TGGT1_204130, Perforin-like protein PLP1, Toxoplasma gondii

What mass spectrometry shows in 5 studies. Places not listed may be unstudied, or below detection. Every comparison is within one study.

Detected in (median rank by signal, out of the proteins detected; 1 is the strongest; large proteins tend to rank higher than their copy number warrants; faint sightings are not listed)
* tachyzoites | rank 350 of 4400 (3 studies, 130 to 420)
* cultured cells | rank 400 of 2600 (1 study)

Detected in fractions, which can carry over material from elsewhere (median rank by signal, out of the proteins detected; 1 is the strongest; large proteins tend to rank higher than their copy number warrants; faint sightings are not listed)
* tachyzoites, vesicle-depleted supernatant | rank 48 of 510 (1 study)
* tachyzoites, secreted proteins | rank 63 of 610 (1 study)